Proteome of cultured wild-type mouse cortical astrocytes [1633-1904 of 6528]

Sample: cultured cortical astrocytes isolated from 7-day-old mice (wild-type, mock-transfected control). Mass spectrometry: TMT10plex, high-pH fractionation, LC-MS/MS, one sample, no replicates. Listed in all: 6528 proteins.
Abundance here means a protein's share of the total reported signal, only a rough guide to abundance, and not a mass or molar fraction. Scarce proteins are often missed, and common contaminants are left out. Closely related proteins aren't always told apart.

SON (Protein SON): 0.017%; Prkar1a (cAMP-dependent protein kinase type I-alpha regulatory subunit): 0.017%; PSMA5 (Proteasome subunit alpha type): 0.017%; NAGLU (Alpha-N-acetylglucosaminidase): 0.017%; Ripk1 (Receptor-interacting serine/threonine-protein kinase 1): 0.017%; Herc4 (Probable E3 ubiquitin-protein ligase HERC4): 0.017%; HNRNPAB (Heterogeneous nuclear ribonucleoprotein A/B): 0.017%; Arfip1 (Arfaptin-1): 0.017%; Slc6a6 (Sodium- and chloride-dependent taurine transporter): 0.017%; Trappc11 (Trafficking protein particle complex subunit 11): 0.017%; Nudt5 (ADP-sugar pyrophosphatase): 0.017%; Cops4 (COP9 signalosome complex subunit 4): 0.017%; ARFGAP1 (ADP-ribosylation factor GTPase-activating protein 1): 0.017%; CD44 (CD44 antigen): 0.017%; Appl1 (DCC-interacting protein 13-alpha): 0.017%; ATP6V1H (V-type proton ATPase subunit H): 0.017%; Coro7 (Coronin-7): 0.017%; Slc1a4 (Neutral amino acid transporter A): 0.017%; Umps (Uridine 5'-monophosphate synthase): 0.017%.
Gspt1 (Eukaryotic peptide chain release factor GTP-binding subunit ERF3A): 0.017%; Eif3f (Eukaryotic translation initiation factor 3 subunit F): 0.017%; USP19 (Ubiquitin carboxyl-terminal hydrolase 19): 0.017%; Dkc1 (H/ACA ribonucleoprotein complex subunit DKC1): 0.017%; MANBA (Beta-mannosidase): 0.017%; Sh3glb1 (Endophilin-B1): 0.017%; GNE (Bifunctional UDP-N-acetylglucosamine 2-epimerase/N-acetylmannosamine kinase): 0.017%; Tsfm (Elongation factor Ts, mitochondrial): 0.017%; Ubr1 (E3 ubiquitin-protein ligase UBR1): 0.017%; Isyna1 (Inositol-3-phosphate synthase 1): 0.017%; Dennd4c (DENN domain-containing protein 4C): 0.017%; NDUFS8 (NADH dehydrogenase (Ubiquinone) Fe-S protein 8): 0.017%; Ik (Protein Red): 0.017%; G3bp2 (Ras GTPase-activating protein-binding protein 2): 0.017%; Mms19 (MMS19 nucleotide excision repair protein homolog): 0.017%; Obsl1 (Obscurin-like protein 1): 0.017%; Ptpn9 (Tyrosine-protein phosphatase non-receptor type 9): 0.017%; Mtmr6 (Phosphatidylinositol-3,5-bisphosphate 3-phosphatase MTMR6): 0.017%; Ptpn1 (Tyrosine-protein phosphatase non-receptor type 1): 0.017%.
Ptpa (Serine/threonine-protein phosphatase 2A activator): 0.017%; Tomm40 (Mitochondrial import receptor subunit TOM40 homolog): 0.017%; TMED7 (Protein Tmed7): 0.017%; Rps21 (Small ribosomal subunit protein eS21): 0.016%; TPD52L2 (Tumor protein D54): 0.016%; CMPK1 (UMP-CMP kinase): 0.016%; AUH (Methylglutaconyl-CoA hydratase, mitochondrial): 0.016%; Prpf19 (Pre-mRNA-processing factor 19): 0.016%; VPS36 (Vacuolar protein sorting 36 (Yeast)): 0.016%; Dctn4 (Dynactin subunit 4): 0.016%; MOSPD2 (Motile sperm domain-containing protein 2): 0.016%; CTBP1 (C-terminal-binding protein 1): 0.016%; Arfgef2 (Brefeldin A-inhibited guanine nucleotide-exchange protein 2): 0.016%; App (Amyloid-beta precursor protein): 0.016%; Eno3 (Beta-enolase): 0.016%; CLINT1 (Clathrin interactor 1): 0.016%; PSMB3 (Proteasome subunit beta type): 0.016%; MRTO4 (Mrto4 protein): 0.016%; Lamp1 (Lysosome-associated membrane glycoprotein 1): 0.016%.
Arglu1 (Arginine and glutamate-rich protein 1): 0.016%; Ubxn6 (UBX domain-containing protein 6): 0.016%; Focad (Focadhesin): 0.016%; Rpl27a (Large ribosomal subunit protein uL15): 0.016%; Capza1 (F-actin-capping protein subunit alpha-1): 0.016%; Bax (Apoptosis regulator BAX): 0.016%; Gldc (Glycine dehydrogenase (decarboxylating), mitochondrial): 0.016%; Sptlc2 (Serine palmitoyltransferase 2): 0.016%; Tnpo3 (Transportin-3): 0.016%; MCM7 (DNA helicase): 0.016%; Dhfr (Dihydrofolate reductase): 0.016%; Rab5c (Ras-related protein Rab-5C): 0.016%; PHIP (PH-interacting protein): 0.016%; Lman2 (Vesicular integral-membrane protein VIP36): 0.016%; Tp53bp1 (TP53-binding protein 1): 0.016%; ACY1 (Aminoacylase-1): 0.016%; Lrrk2 (Leucine-rich repeat serine/threonine-protein kinase 2): 0.016%; Tmem63a (Mechanosensitive cation channel TMEM63A): 0.016%; Nemf (Ribosome quality control complex subunit NEMF): 0.016%.
Man1a1 (Mannosyl-oligosaccharide 1,2-alpha-mannosidase IA): 0.016%; Sbf1 (Myotubularin-related protein 5): 0.016%; Ube2h (Ubiquitin-conjugating enzyme E2 H): 0.016%; VCPIP1 (Deubiquitinating protein VCIP135): 0.016%; Ak2 (Adenylate kinase 2, mitochondrial): 0.016%; Pdcd10 (Programmed cell death protein 10): 0.016%; Exoc8 (Exocyst complex component 8): 0.016%; Ist1 (IST1 homolog): 0.016%; SRSF4 (Serine/arginine-rich-splicing factor 4): 0.016%; DECR1 (2,4-dienoyl-CoA reductase, mitochondrial): 0.016%; Rpl27 (Large ribosomal subunit protein eL27): 0.016%; Cdc42 (Cell division control protein 42 homolog): 0.016%; Cdc27 (Cell division cycle protein 27 homolog): 0.016%; HAGH (Hydroxyacylglutathione hydrolase, mitochondrial): 0.016%; BAG1 (BAG family molecular chaperone regulator 1): 0.016%; Tmem30a (Cell cycle control protein 50A): 0.016%; Sipa1l1 (Signal-induced proliferation-associated 1-like protein 1): 0.016%; Slc25a1 (Tricarboxylate transport protein, mitochondrial): 0.016%; Ripor1 (Rho family-interacting cell polarization regulator 1): 0.016%.
Mri1 (Methylthioribose-1-phosphate isomerase): 0.016%; Zpr1 (Zinc finger protein ZPR1): 0.016%; Cttnbp2nl (CTTNBP2 N-terminal-like protein): 0.016%; Zc2hc1a (Zinc finger C2HC domain-containing protein 1A): 0.016%; Apool (MICOS complex subunit Mic27): 0.016%; EOGT (EGF domain-specific O-linked N-acetylglucosamine transferase): 0.016%; Xpr1 (Solute carrier family 53 member 1): 0.016%; Rfc5 (Replication factor C subunit 5): 0.016%; Ndufc2 (NADH dehydrogenase [ubiquinone] 1 subunit C2): 0.016%; Gnl3 (Guanine nucleotide-binding protein-like 3): 0.016%; Ppm1f (Protein phosphatase 1F): 0.016%; Wls (Protein wntless homolog): 0.016%; ACSL5 (Acyl-CoA synthetase long-chain family member 5, isoform CRA_b): 0.016%; Rps6ka3 (Ribosomal protein S6 kinase alpha-3): 0.016%; NDUFAF1 (Complex I intermediate-associated protein 30, mitochondrial): 0.016%; Cbx5 (Chromobox protein homolog 5): 0.016%; PTK2B (Protein-tyrosine kinase 2-beta): 0.016%; NUP107 (Nuclear pore complex protein Nup107): 0.016%; Hmgcs2 (Hydroxymethylglutaryl-CoA synthase, mitochondrial): 0.016%.
SET (Protein SET): 0.016%; Thoc1 (THO complex subunit 1): 0.016%; Cox6c (Cytochrome c oxidase subunit 6C): 0.016%; Fkbp7 (Peptidyl-prolyl cis-trans isomerase FKBP7): 0.016%; Tars2 (Threonine--tRNA ligase, mitochondrial): 0.016%; RBM3 (MCG116386, isoform CRA_a): 0.016%; Slc1a2 (Excitatory amino acid transporter 2): 0.016%; COPG2 (Coatomer subunit gamma): 0.016%; KIF3A (Kinesin-like protein): 0.016%; Smu1 (WD40 repeat-containing protein SMU1): 0.016%; Ptpmt1 (Phosphatidylglycerophosphatase and protein-tyrosine phosphatase 1): 0.016%; Gstm2 (Glutathione S-transferase Mu 2): 0.016%; AGPS (Alkyldihydroxyacetonephosphate synthase, peroxisomal): 0.016%; DNAJC2 (DnaJ homolog subfamily C member 2): 0.016%; Scarb2 (Lysosome membrane protein 2): 0.016%; EPB41L1 (Band 4.1-like protein 1): 0.016%; Alg1 (Chitobiosyldiphosphodolichol beta-mannosyltransferase): 0.016%; Mat2b (Methionine adenosyltransferase 2 subunit beta): 0.016%; IQGAP3 (Protein Iqgap3): 0.016%.
Gpc4 (Glypican-4): 0.016%; Hsd17b11 (Estradiol 17-beta-dehydrogenase 11): 0.016%; Wdr37 (WD repeat-containing protein 37): 0.016%; Ppwd1 (Peptidylprolyl isomerase domain and WD repeat-containing protein 1): 0.016%; Mttp (Microsomal triglyceride transfer protein large subunit): 0.016%; Fam114a1 (Protein Noxp20): 0.016%; Ube2m (NEDD8-conjugating enzyme Ubc12): 0.016%; Pus10 (tRNA pseudouridine synthase Pus10): 0.016%; Nup88 (Nuclear pore complex protein Nup88): 0.016%; Fkbp15 (FK506-binding protein 15): 0.015%; FILIP1L (Filamin A-interacting protein 1-like): 0.015%; Rpl23 (Large ribosomal subunit protein uL14): 0.015%; Nckap1l (Nck-associated protein 1-like): 0.015%; Phlda3 (Pleckstrin homology-like domain family A member 3): 0.015%; Trip10 (Cdc42-interacting protein 4): 0.015%; Rbp1 (Retinol-binding protein 1): 0.015%; Slc25a13 (Electrogenic aspartate/glutamate antiporter SLC25A13, mitochondrial): 0.015%; Mad1l1 (Mitotic spindle assembly checkpoint protein MAD1): 0.015%; Adsl (Adenylosuccinate lyase): 0.015%.
Ptgfrn (Prostaglandin F2 receptor negative regulator): 0.015%; PPA2 (Inorganic pyrophosphatase 2, mitochondrial): 0.015%; Cacybp (Calcyclin-binding protein): 0.015%; PAK1 (Serine/threonine-protein kinase PAK 1): 0.015%; Hnrnpul1 (Heterogeneous nuclear ribonucleoprotein U-like protein 1): 0.015%; Basp1 (Brain acid soluble protein 1): 0.015%; Tsnax (Translin-associated protein X): 0.015%; Gnaq (Guanine nucleotide-binding protein G(q) subunit alpha): 0.015%; Tns3 (Tensin-3): 0.015%; Bphl (Serine hydrolase BPHL): 0.015%; BPNT1 (3'(2'),5'-bisphosphate nucleotidase 1): 0.015%; Sec22b (Vesicle-trafficking protein SEC22b): 0.015%; Ddx42 (ATP-dependent RNA helicase DDX42): 0.015%; Elob (Elongin-B): 0.015%; Arhgap12 (Rho GTPase-activating protein 12): 0.015%; Fbl (rRNA 2'-O-methyltransferase fibrillarin): 0.015%; Serpinb8 (Serpin B8): 0.015%; Heatr5a (HEAT repeat-containing protein 5A): 0.015%; ACOT11 (Acyl-coenzyme A thioesterase 11): 0.015%.
CD109 (CD109 antigen): 0.015%; USP34 (Ubiquitin carboxyl-terminal hydrolase 34): 0.015%; Kif1b (Kinesin-like protein KIF1B): 0.015%; Ndufa2 (NADH dehydrogenase [ubiquinone] 1 alpha subcomplex subunit 2): 0.015%; Gna11 (Guanine nucleotide-binding protein subunit alpha-11): 0.015%; Smad4 (Mothers against decapentaplegic homolog 4): 0.015%; REEP5 (Receptor expression-enhancing protein): 0.015%; Ptcd3 (Small ribosomal subunit protein mS39): 0.015%; Creld2 (Protein disulfide isomerase Creld2): 0.015%; Pigt (GPI-anchor transamidase component PIGT): 0.015%; Plxnb1 (Plexin-B1): 0.015%; AGA (Aspartylglucosaminidase): 0.015%; Arhgap22 (Rho GTPase-activating protein 22): 0.015%; ATP7A (Copper-transporting ATPase 1): 0.015%; Trappc3 (Trafficking protein particle complex subunit 3): 0.015%; VPS16 (Vacuolar protein sorting 16 (Yeast)): 0.015%; Hdgfl2 (Hepatoma-derived growth factor-related protein 2): 0.015%; Elavl1 (ELAV-like protein 1): 0.015%; Pip4k2c (Phosphatidylinositol 5-phosphate 4-kinase type-2 gamma): 0.015%.
SMARCA4 (Transcription activator BRG1): 0.015%; F3 (Tissue factor): 0.015%; MYO1F (Myosin IF): 0.015%; Mfn2 (Mitofusin-2): 0.015%; RAB32 (RAB32, member RAS oncogene family): 0.015%; Ccdc47 (PAT complex subunit CCDC47): 0.015%; Uchl5 (Ubiquitin carboxyl-terminal hydrolase isozyme L5): 0.015%; RAB3B (Ras-related protein Rab-3B): 0.015%; SEPT8 (Septin-8): 0.015%; Amdhd2 (N-acetylglucosamine-6-phosphate deacetylase): 0.015%; Mroh1 (Maestro heat-like repeat-containing protein family member 1): 0.015%; Galns (N-acetylgalactosamine-6-sulfatase): 0.015%; Septin5 (Septin-5): 0.015%; Sts (Steryl-sulfatase): 0.015%; Slc25a10 (Mitochondrial dicarboxylate carrier): 0.015%; Cox5b (Cytochrome c oxidase subunit 5B, mitochondrial): 0.015%; STAG2 (Cohesin subunit SA-2): 0.015%; Twf1 (Twinfilin-1): 0.015%; PUM3 (Pumilio homolog 3): 0.015%.
GIT1 (ARF GTPase-activating protein GIT1): 0.015%; CHM (Rab proteins geranylgeranyltransferase component A 1): 0.015%; CEP170 (Centrosomal protein of 170 kDa): 0.015%; Atp6v0a2 (V-type proton ATPase 116 kDa subunit a 2): 0.015%; DNAJB1 (DnaJ (Hsp40) homolog, subfamily B, member 1): 0.015%; ZFP638 (Zinc finger protein 638): 0.015%; Alg5 (Dolichyl-phosphate beta-glucosyltransferase): 0.015%; Sec23b (Protein transport protein Sec23B): 0.015%; FLOT2 (Flotillin 2, isoform CRA_a): 0.015%; Snrpa (U1 small nuclear ribonucleoprotein A): 0.015%; PES1 (Pescadillo homolog): 0.015%; Gphn (Gephyrin): 0.015%; Rad23a (UV excision repair protein RAD23 homolog A): 0.015%; Parp4 (Protein mono-ADP-ribosyltransferase PARP4): 0.015%; NCOA5 (Nuclear receptor coactivator 5): 0.015%; Gpaa1 (GPI-anchor transamidase component GPAA1): 0.015%; Plgrkt (Plasminogen receptor (KT)): 0.015%; Ctcf (Transcriptional repressor CTCF): 0.015%; DDX18 (ATP-dependent RNA helicase DDX18): 0.015%.
Fer (Tyrosine-protein kinase Fer): 0.015%; Man2b1 (Lysosomal alpha-mannosidase): 0.015%; Nt5c (5'(3')-deoxyribonucleotidase, cytosolic type): 0.015%; SNAP23 (Synaptosomal-associated protein): 0.015%; Hint1 (Adenosine 5'-monophosphoramidase HINT1): 0.015%; Napa (Alpha-soluble NSF attachment protein): 0.015%; NHLRC2 (NHL repeat containing 2): 0.015%; Lbr (Delta(14)-sterol reductase LBR): 0.015%; Stoml2 (Stomatin-like protein 2, mitochondrial): 0.015%; Hexa (Beta-hexosaminidase subunit alpha): 0.015%; Rpap3 (RNA polymerase II-associated protein 3): 0.015%; Rpl37 (Large ribosomal subunit protein eL37): 0.015%; Pmpcb (Mitochondrial-processing peptidase subunit beta): 0.015%; Thumpd3 (tRNA (guanine(6)-N(2))-methyltransferase THUMP3): 0.015%; TXNRD2 (Thioredoxin reductase 2, mitochondrial): 0.015%; SNTB2 (Beta-2-syntrophin): 0.015%; Snrpd2 (Small nuclear ribonucleoprotein Sm D2): 0.015%; Abcc4 (ATP-binding cassette sub-family C member 4): 0.015%; SH3GL1 (Endophilin-A2): 0.015%.
Tmod3 (Tropomodulin-3): 0.015%; Brox (BRO1 domain-containing protein BROX): 0.015%; Rae1 (mRNA export factor): 0.015%; Ahctf1 (Protein ELYS): 0.015%; Lrrk1 (Leucine-rich repeat serine/threonine-protein kinase 1): 0.015%; PKN2 (Serine/threonine-protein kinase N2): 0.015%; PIP5K1C (Phosphatidylinositol 4-phosphate 5-kinase type-1 gamma): 0.015%; Zfyve1 (Zinc finger FYVE domain-containing protein 1): 0.015%; Mrps31 (Small ribosomal subunit protein mS31): 0.015%; Eps15 (Epidermal growth factor receptor substrate 15): 0.015%; PPP6R3 (SAPS domain family, member 3, isoform CRA_c): 0.015%; Ilf2 (Interleukin enhancer-binding factor 2): 0.015%; Abcc5 (ATP-binding cassette sub-family C member 5): 0.015%; Plcl1 (Inactive phospholipase C-like protein 1): 0.015%; Psme2 (Proteasome activator complex subunit 2): 0.015%; TBK1 (Serine/threonine-protein kinase TBK1): 0.015%; MAP4K5 (Mitogen-activated protein kinase kinase kinase kinase): 0.014%; Xdh (Xanthine dehydrogenase/oxidase): 0.014%; Dpp7 (Dipeptidyl peptidase 2): 0.014%.
SRSF10 (Serine/arginine-rich-splicing factor 10): 0.014%; Timp3 (Metalloproteinase inhibitor 3): 0.014%; Gpt2 (Alanine aminotransferase 2): 0.014%; Phyhipl (Phytanoyl-CoA hydroxylase-interacting protein-like): 0.014%; Xpot (Exportin-T): 0.014%; Cemip2 (Cell surface hyaluronidase): 0.014%.